Title: Arabidopsis thaliana ASP5 (Aspartate aminotransferase, chloroplastic) [P46248]

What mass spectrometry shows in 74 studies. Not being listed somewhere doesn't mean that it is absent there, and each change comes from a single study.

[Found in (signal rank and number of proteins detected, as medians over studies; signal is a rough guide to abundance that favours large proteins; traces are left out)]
- leaf epidermis | #110 of 3700 (1 study)
- leaf epidermis (Arabidopsis thaliana with Fusarium graminearum) | #120 of 3600 (1 study)
- whole plant | #160 of 4600 (5 studies, 95 to 660)
- seedling (Arabidopsis thaliana with Actinacidiphila cocklensis) | #130 of 2400 (1 study)
- seedling (Arabidopsis thaliana with Actinacidiphila bryophytorum) | #140 of 2400 (1 study)
- seedling | #200 of 3800 (19 studies, middle half 150 to 280)
- cell suspension culture | #220 of 4800 (1 study)
- shoot | #240 of 4100 (6 studies, 150 to 400)
- root | #290 of 4800 (7 studies, 120 to 510)
- leaf | #210 of 2100 (17 studies, middle half 150 to 320)
- seed | #330 of 4400 (2 studies, 260 to 390)
- rosette | #250 of 2500 (5 studies, 160 to 280)
- dry seed | #750 of 2800 (1 study)
- cultured cells | #1000 of 3500 (3 studies, 300 to 1200)
- embryo | #770 of 1900 (1 study)

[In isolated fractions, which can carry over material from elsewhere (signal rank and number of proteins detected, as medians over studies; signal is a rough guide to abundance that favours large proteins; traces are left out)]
- leaf apoplast, apoplastic fluid | #76 of 1800 (1 study)
- cotyledon, soluble fraction | #86 of 1800 (1 study)
- leaf apoplast, apoplastic fluid (Arabidopsis thaliana with Albugo laibachii) | #93 of 2000 (1 study)
- leaf, ammonium sulfate fraction | #77 of 1300 (1 study)
- hypocotyl, cytosol | #120 of 2900 (1 study)
- leaf, chloroplasts | #82 of 1400 (1 study)
- leaf, apoplastic fluid | #91 of 1300 (1 study)
- leaf, soluble fraction | #120 of 2000 (2 studies, 99 to 150)
- leaf apoplast, apoplastic fluid (Arabidopsis thaliana with Albugo candida) | #140 of 2000 (1 study)
- rosette, apoplast | #92 of 780 (1 study)
- seed, monosomes | #450 of 6300 (1 study)
- seed, polysomes | #560 of 5300 (1 study)
- cell suspension culture, soluble fraction | #700 of 6000 (1 study)
- leaf, cell wall | #540 of 2300 (1 study)
- leaf, membranes | #770 of 2600 (1 study)

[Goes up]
- light-grown vs dark-grown — Arabidopsis thaliana cell suspension cultures — 1.9× (n=4)

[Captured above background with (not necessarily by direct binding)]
- YFP-PAD4 pull-down vs YFP alone — GFP-trap pull-downs from rosette leaves of Arabidopsis thaliana 6 h after Pf0-1 avrRps4 infiltration — 2.2× (n=4)
- SWP73A-YFP pull-down vs YFP-only control — anti-GFP pull-downs from three-week-old Arabidopsis thaliana plants — 2.9× (n=6)
- SWP73B-YFP pull-down vs YFP-only control — anti-GFP pull-downs from three-week-old Arabidopsis thaliana plants — 2.5× (n=6)
- Turbo-FMT pull-down vs Turbo-YFP pull-down — streptavidin pull-downs of biotinylated proteins from Arabidopsis thaliana seedlings — 13× (n=2)